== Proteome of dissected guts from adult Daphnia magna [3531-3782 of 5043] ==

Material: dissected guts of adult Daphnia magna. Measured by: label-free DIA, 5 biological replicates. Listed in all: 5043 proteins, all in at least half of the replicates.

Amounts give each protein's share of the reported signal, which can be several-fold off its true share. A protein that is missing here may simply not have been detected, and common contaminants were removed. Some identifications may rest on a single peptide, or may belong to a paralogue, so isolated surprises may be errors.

APZ42_005705 (Uncharacterized protein): 13 ppm; APZ42_015455 (Rough deal): 13 ppm; APZ42_013362 (Putative Smad nuclear-interacting protein): 13 ppm; APZ42_018098 (Chromodomain Y-like protein): 13 ppm; APZ42_015652 (Aurora kinase B): 13 ppm; APZ42_013323 (39S ribosomal protein L21, mitochondrial): 13 ppm; EOG090X0CJA (EOG090X0CJA): 13 ppm; APZ42_027478 (Leucine zipper and CTNNBIP1 domain-containing protein): 13 ppm; APZ42_031489 (DNA-directed RNA polymerase I subunit RPA49): 13 ppm; APZ42_032230 (Protein kinase domain-containing protein): 13 ppm; APZ42_021735 (Solute carrier family 35 member B1): 13 ppm, seen in 4 of 5; APZ42_019175 (Epidermal retinol dehydrogenase): 13 ppm; APZ42_032700 (Ig-like domain-containing protein): 13 ppm; APZ42_017442 (Zinc finger RNA-binding protein): 13 ppm; APZ42_012472 (Leucine-rich repeat-containing protein): 13 ppm; APZ42_024658 (mRNA-decapping enzyme 2): 13 ppm; APZ42_012625 (Putative 28S ribosomal protein S28, mitochondrial): 13 ppm; APZ42_018748 (StAR-related lipid transfer protein): 13 ppm; APZ42_030863 (MAM domain-containing protein): 13 ppm; APZ42_028193 (Dipeptidyl peptidase 2): 13 ppm; APZ42_030558 (Mitochondrial import receptor subunit TOM7 homolog): 13 ppm.
APZ42_028756 (Uncharacterized protein): 13 ppm, seen in 4 of 5; APZ42_028695 (Protein-L-isoaspartate O-methyltransferase): 13 ppm; APZ42_027098 (Protein kinase domain-containing protein): 13 ppm; APZ42_012032 (Putative Transcription elongation factor SPT6): 13 ppm; APZ42_022373 (Palmitoyltransferase): 13 ppm; APZ42_019867 (Putative SAP30-binding protein): 13 ppm; APZ42_011556 (Histidine triad nucleotide binding protein): 13 ppm; APZ42_019261 (Putative GRIP and coiled-coil domain-containing protein 2): 13 ppm; APZ42_013634 (tRNA (adenine(58)-N(1))-methyltransferase catalytic subunit TRMT61A): 13 ppm; APZ42_029726 (eIF-4F 25 kDa subunit): 13 ppm; APZ42_024721 (Mothers against decapentaplegic homolog): 13 ppm; APZ42_013191 (Guanine nucleotide exchange factor MSS4): 13 ppm; APZ42_013270 (Copper transporter): 13 ppm; APZ42_027308 (Thymidylate synthase): 13 ppm; APZ42_018033 (Non-specific serine/threonine protein kinase): 12 ppm; APZ42_016759 (ADP-ribosylation factor-binding protein GGA1): 12 ppm; APZ42_027637 (Glucosylceramidase): 12 ppm; APZ42_011260 (Histone H4): 12 ppm; APZ42_028754 (Uncharacterized protein): 12 ppm; APZ42_025427 (Uncharacterized protein): 12 ppm, seen in 4 of 5; APZ42_023540 (Uncharacterized protein): 12 ppm.
APZ42_011179 (Reticulocalbin-2): 12 ppm; APZ42_013996 (Associating with the carboxyl-terminal domain of ezrin): 12 ppm; APZ42_025990 (Tetraspanin): 12 ppm; APZ42_010009 (Putative Lactosylceramide 4-alpha-galactosyltransferase): 12 ppm, seen in 4 of 5; APZ42_015897 (Thioredoxin-related transmembrane protein 2): 12 ppm; APZ42_001617 (Purity of essence protein): 12 ppm; APZ42_034045 (Protein VPRBP): 12 ppm; APZ42_020320 (Coiled-coil domain-containing protein 25): 12 ppm; APZ42_021746 (Secreted protein): 12 ppm; APZ42_017938 (Translational activator of cytochrome c oxidase 1): 12 ppm; APZ42_031045 (Uncharacterized protein): 12 ppm; APZ42_029692 (General transcription factor IIF subunit 2): 12 ppm; APZ42_025449 (MIP18 family protein): 12 ppm; APZ42_020234 (Hsp70-binding protein): 12 ppm; APZ42_015997 (Nudix hydrolase 8): 12 ppm; APZ42_012711 (Protein FAM192A): 12 ppm; APZ42_027275 (Ribosomal protein): 12 ppm, seen in 3 of 5; APZ42_017934 (Acyl-CoA-binding domain-containing protein 6): 12 ppm; APZ42_025324 (Uncharacterized protein): 12 ppm; APZ42_021845 (Protein RFT1 homolog): 12 ppm; APZ42_006316 (Uncharacterized protein): 12 ppm.
APZ42_012518 (CCAAT/enhancer-binding protein zeta): 12 ppm; APZ42_015347 (Protein virilizer): 12 ppm, seen in 3 of 5; EOG090X0CKN (Mitochondrial inner membrane protease ATP23): 12 ppm; APZ42_026778 (Putative Calcium/calmodulin-dependent protein kinase type II subunit alpha): 12 ppm; APZ42_018096 (2-amino-3-ketobutyrate Coenzyme A ligase): 12 ppm, seen in 4 of 5; APZ42_013798 (DNA-directed RNA polymerase III subunit RPC4): 12 ppm; APZ42_019951 (Phosphodiesterase): 12 ppm; APZ42_004752 (Uncharacterized protein): 12 ppm; APZ42_021806 (RNA polymerase II-associated factor 1 homolog): 12 ppm; EOG090X08P9 (Dihydroorotate dehydrogenase (quinone), mitochondrial): 12 ppm; APZ42_028117 (Protein CASP): 12 ppm; APZ42_032531 (Fructose-2,6-bisphosphatase TIGAR): 12 ppm; APZ42_020801 (Acyltransferase): 12 ppm; APZ42_028299 (Phosphatidylinositol-glycan biosynthesis class W protein): 12 ppm, seen in 3 of 5; APZ42_029543 (Putative Testis-expressed sequence 10 protein): 12 ppm; APZ42_013960 (AIG1-type G domain-containing protein): 12 ppm, seen in 4 of 5; APZ42_030969 (Pre-mRNA-splicing factor 38): 12 ppm; APZ42_032362 (Uncharacterized protein): 12 ppm, seen in 4 of 5; APZ42_024501 (AT-rich interactive domain-containing 5B-like protein): 12 ppm; APZ42_025833 (Galactose-1-phosphate uridylyltransferase): 12 ppm; APZ42_030707 (Putative FK506-binding protein 15): 12 ppm.
APZ42_025009 (Uncharacterized protein): 12 ppm, seen in 4 of 5; APZ42_020153 (V-type proton ATPase subunit D 1): 12 ppm; APZ42_016261 (2-methoxy-6-polyprenyl-1,4-benzoquinol methylase, mitochondrial): 12 ppm; APZ42_016676 (Mitochondrial ribosomal protein S34): 12 ppm; APZ42_024551 (Soluble calcium-activated nucleotidase): 12 ppm; APZ42_016452 (Putative DNA double-strand break repair Rad50 ATPase): 12 ppm; APZ42_030685 (PBPe domain-containing protein): 12 ppm; APZ42_013671 (tRNA pseudouridine(55) synthase): 12 ppm; APZ42_015935 (AMSH protease-like protein): 12 ppm; APZ42_000478 (Uncharacterized protein): 12 ppm; APZ42_022290 (WD repeat-containing protein 74): 12 ppm; APZ42_034079 (Putative U5 small nuclear ribonucleoprotein 200 kDa helicase): 12 ppm; APZ42_012038 (U3 small nucleolar RNA-interacting protein): 12 ppm; APZ42_020614 (Putative RING finger and transmembrane domain-containing protein 2): 12 ppm, seen in 4 of 5; APZ42_018428 (Protein VAC14 homolog): 12 ppm; APZ42_025706 (Tetratricopeptide repeat protein 39C): 12 ppm; APZ42_011670 (RBR-type E3 ubiquitin transferase): 12 ppm; APZ42_022585 (Phosphatidylinositol-glycan biosynthesis class X protein): 12 ppm, seen in 4 of 5; APZ42_026558 (Ankyrin repeat domain-containing-like protein): 12 ppm, seen in 4 of 5; APZ42_014130 (Putative UDP-glucuronosyltransferase): 12 ppm; APZ42_018786 (E3 ubiquitin-protein ligase MARCH2): 12 ppm.
APZ42_011805 (protein-tyrosine-phosphatase): 12 ppm; APZ42_030464 (Solute carrier family 30 member 9): 12 ppm; APZ42_027475 (Mitochondrial import inner membrane translocase subunit TIM22): 12 ppm; EOG090X09SP (EOG090X09SP): 12 ppm; APZ42_001366 (Superkiller viralicidic activity 2 2): 12 ppm; APZ42_015496 (THO complex subunit 5): 12 ppm; APZ42_017614 (Beta-glucuronidase): 12 ppm; APZ42_017703 (DNA-directed RNA polymerase): 12 ppm; APZ42_026093 (Tubulin alpha chain): 12 ppm, seen in 4 of 5; EOG090X0FQ8 (Peroxin-14): 12 ppm; APZ42_025794 (CRAL-TRIO domain-containing protein): 12 ppm; APZ42_033196 (Probable lysine-specific histone demethylase 1): 12 ppm; APZ42_013485 (Sec1 family domain-containing protein): 12 ppm; APZ42_027708 (V-type proton ATPase proteolipid subunit): 12 ppm, seen in 4 of 5; APZ42_011517 (Parafibromin): 12 ppm; APZ42_022415 (DNA cross-link repair 1A protein): 12 ppm; APZ42_019782 (Carbonic anhydrase): 12 ppm; APZ42_018881 (Symplekin): 12 ppm; APZ42_014605 (2',5'-phosphodiesterase): 12 ppm; APZ42_013039 (Transposase): 12 ppm, seen in 4 of 5; APZ42_015883 (ATP-dependent RNA Helicase kurz): 12 ppm.
APZ42_002188 (U4/U6.U5 small nuclear ribonucleoprotein 27 kDa protein): 12 ppm; APZ42_011419 (Peroxin-13): 12 ppm; APZ42_011613 (Putative Zinc finger FYVE domain-containing protein): 12 ppm; APZ42_018141 (SLIT-ROBO Rho GTPase-activating protein 1): 12 ppm, seen in 4 of 5; APZ42_027382 (Golgin-45): 12 ppm; APZ42_011077 (Conserved oligomeric Golgi complex subunit 1): 12 ppm; APZ42_034383 (Mitochondrial dicarboxylate carrier): 12 ppm; APZ42_023272 (NAD(+) diphosphatase): 11 ppm; APZ42_027207 (Rab protein): 11 ppm, seen in 4 of 5; APZ42_026823 (Protein FAM185A): 11 ppm; APZ42_003044 (Putative Ubiquitin-conjugating enzyme E2 Q2): 11 ppm, seen in 4 of 5; APZ42_026391 (Protein-tyrosine-phosphatase): 11 ppm; APZ42_016632 (ABC protein, subfamily ABCD): 11 ppm; APZ42_027074 (Sarcosine dehydrogenase, mitochondrial): 11 ppm; APZ42_031709 (F-box only 21 protein): 11 ppm; APZ42_020468 (NFATC2-interacting protein): 11 ppm; APZ42_017025 (WD repeat-containing protein): 11 ppm, seen in 4 of 5; APZ42_020414 (Component of oligomeric Golgi complex 3): 11 ppm; APZ42_027786 (Putative Cyclin-dependent protein kinase protein): 11 ppm; APZ42_016094 (Non-specific serine/threonine protein kinase): 11 ppm; APZ42_029897 (Death domain protein): 11 ppm.
APZ42_026637 (Retinol dehydrogenase 13): 11 ppm; APZ42_024768 (Protein TSSC1): 11 ppm; EOG090X04CK (EOG090X04CK): 11 ppm; EOG090X0J86 (DNA-directed RNA polymerase subunit): 11 ppm; APZ42_033186 (Endophilin-A): 11 ppm; MCM7 (DNA replication licensing factor MCM7): 11 ppm; APZ42_025328 (Protein farnesyltransferase subunit beta): 11 ppm; APZ42_020869 (Protein AATF): 11 ppm; APZ42_034385 (Methyltransferase TARBP1): 11 ppm; APZ42_017872 (Mitochondrial import inner membrane translocase subunit Tim17-A): 11 ppm; APZ42_032191 (BTB domain-containing protein): 11 ppm, seen in 4 of 5; APZ42_023394 (Plexin-A4): 11 ppm; APZ42_031258 (CutA protein): 11 ppm, seen in 4 of 5; APZ42_033027 (Alpha-1,4-N-acetylglucosaminyltransferase): 11 ppm; APZ42_019573 (Putative Zinc finger protein Helios): 11 ppm; APZ42_017061 (DNA-directed RNA polymerase II subunit RPB7): 11 ppm; APZ42_010336 (Uncharacterized protein): 11 ppm; APZ42_014242 (Alpha/beta hydrolase domain-containing protein): 11 ppm; EOG090X0FQ5 (28S ribosomal protein S25): 11 ppm; APZ42_028787 (ADP-ribosylation factor-like protein 6-interacting protein 4): 11 ppm; APZ42_032293 (Microsomal triglyceride transfer protein large subunit): 11 ppm.
APZ42_023490 (ATP-dependent RNA helicase DDX51): 11 ppm; APZ42_014065 (Syntaxin-6): 11 ppm; APZ42_012483 (Uncharacterized protein): 11 ppm; APZ42_001694 (Sarcolemmal membrane-associated protein sarcolemmal-associated protein): 11 ppm; APZ42_012359 (TMF_TATA_bd domain-containing protein): 11 ppm; APZ42_012848 (RNA helicase): 11 ppm; APZ42_007220 (HEAT shock factor-binding protein 1): 11 ppm; APZ42_021148 (Putative Multiple inositol polyphosphate phosphatase 1): 11 ppm; APZ42_034501 (Coiled-coil and C2 domain-containing 1-like protein): 11 ppm; APZ42_032652 (Pre-mRNA branch site p14 protein): 11 ppm; APZ42_030790 (Interleukin-1 receptor-associated kinase): 11 ppm; APZ42_027418 (Phospholipase ABHD3): 11 ppm; APZ42_032463 (target of rapamycin complex subunit LST8): 11 ppm; APZ42_016708 (Centrosome-associated Zinc finger protein CP190): 11 ppm; APZ42_032302 (Cis,cis-muconate transport protein): 11 ppm; APZ42_032054 (Dimer_Tnp_hAT domain-containing protein): 11 ppm; APZ42_029149 (Acylphosphatase-2): 11 ppm; APZ42_021093 (Ankyrin repeat domain-containing protein 13C): 11 ppm; APZ42_011555 (Homocysteine-responsive endoplasmic reticulum-resident ubiquitin domain member 2-like protein): 11 ppm; APZ42_022512 (General transcription factor 3C polypeptide): 11 ppm, seen in 4 of 5; APZ42_023014 (Protein MAK10 homolog): 11 ppm, seen in 4 of 5.
EOG090X0BB3 (Autophagy protein 5): 11 ppm, seen in 4 of 5; APZ42_023637 (Beta-lactamase domain-containing protein): 11 ppm; APZ42_010920 (Nuclear receptor-binding protein): 11 ppm; APZ42_015797 (Sphingomyelin phosphodiesterase 4): 11 ppm; APZ42_033132 (NF-kappa-B-repressing factor): 11 ppm; APZ42_017969 (Cyclin-dependent kinases regulatory subunit): 11 ppm; APZ42_023417 (Fruitfly PA-like protein): 11 ppm; APZ42_016805 (3-phosphoinositide-dependent protein kinase 1): 11 ppm; APZ42_020387 (Putative RNA/RNP complex-1-interacting phosphatase): 11 ppm; APZ42_023439 (Calcium/calmodulin-dependent protein kinase type): 11 ppm; APZ42_021782 (Protein phosphatase 1H): 11 ppm; APZ42_001081 (Fanconi anemia group I protein): 11 ppm; APZ42_011332 (Pre-mrna splicing factor atp-dependent rna helicase prp16): 11 ppm; APZ42_026720 (LON peptidase N-terminal domain and RING finger protein): 11 ppm; APZ42_024276 (PPPDE domain-containing protein): 11 ppm, seen in 4 of 5; APZ42_028204 (Cell growth-regulating nucleolar protein-like winged helix domain-containing protein): 11 ppm; APZ42_030793 (Cell cycle regulator Mat89Bb): 11 ppm; APZ42_022530 (Cytoplasmic phosphatidylinositol transfer protein 1): 11 ppm; EOG090X032C (EOG090X032C): 11 ppm, seen in 4 of 5; APZ42_025925 (Putative Serine/threonine-protein phosphatase 6 regulatory ankyrin repeat subunit A): 11 ppm; APZ42_028242 (Metastasis-associated protein MTA1): 11 ppm.
APZ42_021308 (Putative cAMP-dependent protein kinase type II regulatory subunit): 11 ppm; APZ42_030617 (CCR4-NOT transcription complex subunit): 11 ppm; APZ42_021388 (Aromatic-L-amino-acid decarboxylase): 11 ppm; EOG090X0MNL (EOG090X0MNL): 11 ppm; APZ42_026384 (RNA helicase): 11 ppm; APZ42_011000 (F-box only 22 protein): 11 ppm; APZ42_015219 (Angiotensin-converting enzyme): 11 ppm; APZ42_001860 (Fibronectin type-III domain-containing protein): 11 ppm; APZ42_023376 (Lactosylceramide): 11 ppm, seen in 4 of 5; APZ42_029156 (Putative Myt1): 11 ppm; APZ42_030269 (HIG1 domain family member 1A, mitochondrial): 11 ppm; APZ42_012103 (Elongator complex protein): 11 ppm, seen in 4 of 5; APZ42_012205 (Methionine synthase reductase): 10 ppm; APZ42_013355 (Focal adhesion kinase): 10 ppm; EOG090X0BCY (EOG090X0BCY): 10 ppm; APZ42_015430 (Soldier-specific protein-1): 10 ppm, seen in 3 of 5; APZ42_030106 (UvrD_C_2 domain-containing protein): 10 ppm; APZ42_020446 (KIAA2013): 10 ppm; APZ42_014870 (Thyrotropin-releasing hormone-degrading ectoenzyme): 10 ppm; APZ42_030520 (Syntaxin-binding 5-like protein): 10 ppm; APZ42_014240 (NFU1 iron-sulfur cluster scaffold homolog, mitochondrial): 10 ppm.
APZ42_013667 (Golgi to ER traffic protein 4): 10 ppm; APZ42_004174 (Putative Metaxin-1): 10 ppm; EOG090X0GAD (Protein BUD31 homolog): 10 ppm; APZ42_031667 (Cleavage and polyadenylation specificity factor subunit): 10 ppm; APZ42_014171 (Peroxisomal N-acetyl-spermine/spermidine oxidase): 10 ppm; APZ42_013587 (Trypsin-7): 10 ppm, seen in 4 of 5; APZ42_023046 (Putative Ubie/coq5 methyltransferase): 10 ppm; APZ42_020918 (Mothers against decapentaplegic homolog): 10 ppm; APZ42_022680 (Homeobox protein extradenticle): 10 ppm; APZ42_007190 (Putative Serine threonine-protein kinase): 10 ppm; APZ42_032603 (Kinesin-like protein): 10 ppm, seen in 4 of 5; APZ42_000495 (Alpha-1,3-glucosyltransferase): 10 ppm; APZ42_022381 (No child left behind): 10 ppm; APZ42_017735 (Polynucleotide phosphorylase 1): 10 ppm; APZ42_018883 (Semaphorin-5c): 10 ppm; EOG090X0MTI (EOG090X0MTI): 10 ppm; APZ42_012045 (Protein-lysine N-methyltransferase APZ42_012045): 10 ppm; APZ42_006705 (Putative Coiled-coil and C2 domain-containing protein 1): 10 ppm; APZ42_029679 (Death-associated protein kinase 2): 10 ppm, seen in 4 of 5; APZ42_018043 (Putative RNA polymerase-associated protein Rtf1): 10 ppm; APZ42_023134 (G_PROTEIN_RECEP_F1_2 domain-containing protein): 10 ppm.